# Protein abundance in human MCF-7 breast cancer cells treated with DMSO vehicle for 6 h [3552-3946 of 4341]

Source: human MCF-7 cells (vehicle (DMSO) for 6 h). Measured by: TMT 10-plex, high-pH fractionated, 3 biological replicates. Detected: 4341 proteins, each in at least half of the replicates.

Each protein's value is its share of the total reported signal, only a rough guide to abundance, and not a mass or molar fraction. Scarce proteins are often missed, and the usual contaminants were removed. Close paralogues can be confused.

GET4: 21 ppm; SPRYD7: 21 ppm; F8A1: 21 ppm; IFIT3: 21 ppm; NADK2: 21 ppm; SURF1: 21 ppm; CNOT10: 21 ppm; MRPL4: 21 ppm; BIRC5: 21 ppm; ERLIN1: 21 ppm; SHARPIN: 21 ppm; NAA38: 21 ppm; RAPH1: 21 ppm.
SRFBP1: 21 ppm; USF1: 21 ppm; MASTL: 21 ppm; MICU1: 21 ppm; EMC7: 21 ppm; ING5: 21 ppm; NXT1: 21 ppm; RAB33B: 21 ppm; XIAP: 21 ppm; DIAPH2: 21 ppm; ACYP2: 21 ppm; MYO9B: 21 ppm; SRPK1: 21 ppm.
NABP2: 21 ppm; PRKAR1B: 21 ppm; BCKDHA: 21 ppm; MAPK14: 21 ppm; AP4B1: 21 ppm; COX19: 21 ppm; ZWILCH: 21 ppm; Q6ZSR9 (Uncharacterized protein FLJ45252): 20 ppm; ISG20: 20 ppm; NUDT19: 20 ppm; YBX2: 20 ppm; SFXN3: 20 ppm; LIAT1: 20 ppm.
JAK1: 20 ppm; HINT3: 20 ppm; SMC6: 20 ppm; MPG: 20 ppm; ICAM1: 20 ppm; DVL2: 20 ppm; SCYL2: 20 ppm; POLR2D: 20 ppm; QRSL1: 20 ppm; FOXA1: 20 ppm; WWC1: 20 ppm; YEATS4: 20 ppm; PIK3C2A: 20 ppm.
BOD1: 20 ppm; BRD2: 20 ppm; MRPL20: 20 ppm; PPOX: 20 ppm; DHX8: 20 ppm; TTC39C: 20 ppm; MRPS25: 20 ppm; VIRMA: 20 ppm; NANP: 20 ppm; ERAL1: 20 ppm; SMARCAD1: 20 ppm; UNC119: 20 ppm; PCYOX1L: 20 ppm.
MRPL23: 20 ppm; ZFPL1: 20 ppm; TXNDC9: 20 ppm; TSEN34: 20 ppm; POLR2K: 20 ppm; MUC5AC: 20 ppm; DLG5: 20 ppm; DPH2: 20 ppm; ANKS1A: 20 ppm; UFSP2: 20 ppm; RNF25: 20 ppm; EIF4EBP1: 20 ppm; PPP2R5C: 20 ppm.
SYNGR2: 20 ppm; SLC39A7: 20 ppm; SCAF1: 20 ppm; TRMT61B: 19 ppm; SMYD2: 19 ppm; TEAD2: 19 ppm; IFT27: 19 ppm; TRAPPC5: 19 ppm; SYNJ1: 19 ppm; GTF2H1: 19 ppm; SMG9: 19 ppm; COMMD8: 19 ppm; PTPMT1: 19 ppm.
TOR1AIP2: 19 ppm; NOL8: 19 ppm; MANBA: 19 ppm; CHD1: 19 ppm; CIB1: 19 ppm; DDR1: 19 ppm; JTB: 19 ppm; SKIC2: 19 ppm; CANT1: 19 ppm; PHACTR2: 19 ppm; CTBS: 19 ppm; GPALPP1: 19 ppm; ZMIZ1: 19 ppm.
VPS51: 19 ppm; KCMF1: 19 ppm; STK11IP: 19 ppm; KIAA1217: 19 ppm; OSBPL2: 19 ppm; ARHGAP12: 19 ppm; EAPP: 19 ppm; TPRN: 19 ppm; SLC27A2: 19 ppm; PLCB1: 19 ppm; TRIM27: 19 ppm; RECQL5: 19 ppm; MDC1: 19 ppm.
ABT1: 19 ppm; NEDD4L: 18 ppm; CHUK: 18 ppm; RCOR3: 18 ppm; PIK3R1: 18 ppm; TIMM10B: 18 ppm; SLBP: 18 ppm; SIPA1L1: 18 ppm; HPS3: 18 ppm; PARP10: 18 ppm; RBM6: 18 ppm; MARVELD2: 18 ppm; TSPYL5: 18 ppm.
MED24: 18 ppm; PCID2: 18 ppm; APTX: 18 ppm; ERGIC3: 18 ppm; LRRC1: 18 ppm; SETD1A: 18 ppm; ALG13: 18 ppm; ZNF428: 18 ppm; CLPTM1: 18 ppm; GATC: 18 ppm; HELLS: 18 ppm; CEP85: 18 ppm; E2F4: 18 ppm.
CBL: 18 ppm; LIPA: 18 ppm; ANKLE2: 18 ppm; CDK9: 18 ppm; COMMD5: 18 ppm; AKAP17A: 18 ppm; PLOD1: 18 ppm; CARMIL1: 18 ppm; RPF2: 18 ppm; BIRC6: 18 ppm; GPSM1: 18 ppm; PPP2R5A: 18 ppm; TFIP11: 18 ppm.
SAMD1: 18 ppm; H6PD: 18 ppm; ECD: 18 ppm; TSEN54: 18 ppm; MBD3: 18 ppm; CEACAM5: 18 ppm; PIP5K1A: 18 ppm; COX15: 18 ppm; IFIT1: 18 ppm; TAF9: 18 ppm; MTCH1: 18 ppm; CSNK1D: 18 ppm; DPM3: 18 ppm.
DOHH: 18 ppm; MAN1B1: 18 ppm; RCN1: 18 ppm; ALG2: 18 ppm; MED14: 18 ppm; COMMD9: 17 ppm; HEATR5B: 17 ppm; ITPR2: 17 ppm; LRCH3: 17 ppm; ACAD8: 17 ppm; BORCS5: 17 ppm; OSGEP: 17 ppm; AP1S3: 17 ppm.
BORCS6: 17 ppm; HLTF: 17 ppm; MRPL18: 17 ppm; RCC1L: 17 ppm; RHOC: 17 ppm; ATPAF1: 17 ppm; NUDT12: 17 ppm; AKAP10: 17 ppm; TRIM65: 17 ppm; KNTC1: 17 ppm; CAMSAP3: 17 ppm; USE1: 17 ppm; NOPCHAP1: 17 ppm.
SLC27A4: 17 ppm; ATP2A3: 17 ppm; HMGN4: 17 ppm; SMAD2: 17 ppm; PDS5B: 17 ppm; KIF3B: 17 ppm; DGKZ: 17 ppm; SLFN5: 17 ppm; TRMT1L: 17 ppm; DHRS1: 17 ppm; DAD1: 17 ppm; MED18: 17 ppm; ERCC6L: 17 ppm.
ATP13A1: 17 ppm; TMX2: 17 ppm; FAM168A: 17 ppm; GATD1: 17 ppm; VPS35L: 17 ppm; TSSC4: 17 ppm; PCNT: 17 ppm; ZHX1: 17 ppm; NBR1: 17 ppm; ACTR10: 17 ppm; IP6K1: 17 ppm; STX10: 17 ppm; BTAF1: 17 ppm.
PITPNC1: 16 ppm; CTCF: 16 ppm; RDH13: 16 ppm; PEX11B: 16 ppm; PTP4A2: 16 ppm; B3GAT3: 16 ppm; LNPK: 16 ppm; INTS6: 16 ppm; RNASEH2C: 16 ppm; DYM: 16 ppm; ATR: 16 ppm; CDK11A: 16 ppm; PDIA5: 16 ppm.
DNTTIP2: 16 ppm; ZCCHC17: 16 ppm; BSPRY: 16 ppm; AGA: 16 ppm; SLC44A2: 16 ppm; MIB1: 16 ppm; LTN1: 16 ppm; ALG5: 16 ppm; ECSIT: 16 ppm; CDK12: 16 ppm; MGST3: 16 ppm; SFSWAP: 16 ppm; TRIP4: 16 ppm.
DTNA: 16 ppm; LGALSL: 16 ppm; PIEZO1: 16 ppm; TRIM26: 16 ppm; FARP1: 16 ppm; GPRC5A: 16 ppm; TDP2: 16 ppm; ATP6V1F: 16 ppm; OPA3: 16 ppm; RIPK2: 16 ppm; TMEM214: 16 ppm; SLC25A29: 16 ppm; CTTNBP2NL: 16 ppm.
FAM210A: 16 ppm; FCHO2: 16 ppm; RBBP9: 16 ppm; DNAJC1: 16 ppm; MRPS24: 16 ppm; TCAF1: 16 ppm; TMEM179B: 16 ppm; DCTD: 16 ppm; SEC24A: 16 ppm; MCAT: 16 ppm; BPHL: 16 ppm; WBP4: 16 ppm; MIER1: 16 ppm.
PRORP: 16 ppm; AQR: 16 ppm; USP24: 16 ppm; NAA30: 16 ppm; PRKAB1: 16 ppm; MAEA: 16 ppm; HACD2: 16 ppm; ETFDH: 16 ppm; BCAR1: 16 ppm; PLEKHA7: 16 ppm; SRCAP: 16 ppm; RAB30: 16 ppm; SLC27A3: 15 ppm.
IPO8: 15 ppm; RB1CC1: 15 ppm; RPS6KA1: 15 ppm; KIFC1: 15 ppm; NOA1: 15 ppm; EMC10: 15 ppm; ZNF280C: 15 ppm; C7orf25: 15 ppm; TIMM21: 15 ppm; GALK2: 15 ppm; MED17: 15 ppm; C2CD5: 15 ppm; SPEN: 15 ppm.
MYD88: 15 ppm; MORC3: 15 ppm; OCIAD1: 15 ppm; SPATS2: 15 ppm; CHD1L: 15 ppm; DECR2: 15 ppm; TBC1D24: 15 ppm; SHROOM2: 15 ppm; CRELD2: 15 ppm; MAP3K7: 15 ppm; PKLR: 15 ppm; BIN3: 15 ppm; MRPS30: 15 ppm.
NDUFB8: 15 ppm; IFIT5: 15 ppm; PEX14: 15 ppm; MTFR1: 15 ppm; CGAS: 15 ppm; C11orf54: 15 ppm; C3orf38: 15 ppm; UBAP1: 15 ppm; ILVBL: 15 ppm; PBXIP1: 15 ppm; MZT2B: 15 ppm; MTIF2: 15 ppm; ALDH3A2: 15 ppm.
DTWD1: 15 ppm; PON2: 15 ppm; MECP2: 15 ppm; DNAJC17: 15 ppm; EEIG2: 15 ppm; CCDC186: 15 ppm; PLEKHA6: 15 ppm; EP400: 15 ppm; MTA3: 15 ppm; TMEM87B: 15 ppm; MTO1: 14 ppm; SP110: 14 ppm; BCKDHB: 14 ppm.
KRAS: 14 ppm; PIH1D1: 14 ppm; AARSD1: 14 ppm; AKT2: 14 ppm; EIF4ENIF1: 14 ppm; RAB24: 14 ppm; UBLCP1: 14 ppm; BBLN: 14 ppm; SPECC1L: 14 ppm; ABI2: 14 ppm; ARL6IP1: 14 ppm; CCDC137: 14 ppm; ZNF830: 14 ppm.
ASF1A: 14 ppm; RGL2: 14 ppm; LMBRD2: 14 ppm; CSTF2T: 14 ppm; MTR: 14 ppm; POFUT1: 14 ppm; RNGTT: 14 ppm; SDE2: 14 ppm; SNX15: 14 ppm; NPM3: 14 ppm; ADAM17: 14 ppm; MADD: 14 ppm; ANKRD50: 14 ppm.
RAD1: 14 ppm; CHM: 14 ppm; OSBPL10: 14 ppm; DPF2: 14 ppm; XRN1: 14 ppm; TMED3: 14 ppm; CHTF18: 14 ppm; C1orf198: 14 ppm; RHOBTB3: 14 ppm; SSNA1: 14 ppm; MICALL2: 14 ppm; CRTC1: 14 ppm; DNPH1: 14 ppm.
RSBN1L: 14 ppm; ACSL3: 14 ppm; NOL9: 14 ppm; NAA20: 14 ppm; POLR3F: 14 ppm; SLC25A12: 14 ppm; RAB12: 14 ppm; MAX: 14 ppm; MCU: 14 ppm; MED23: 14 ppm; BCAP29: 14 ppm; RNF214: 14 ppm; NHERF2: 14 ppm.
HDHD3: 14 ppm; WFS1: 14 ppm; WWP2: 14 ppm; CDKN1B: 14 ppm; C19orf53: 14 ppm.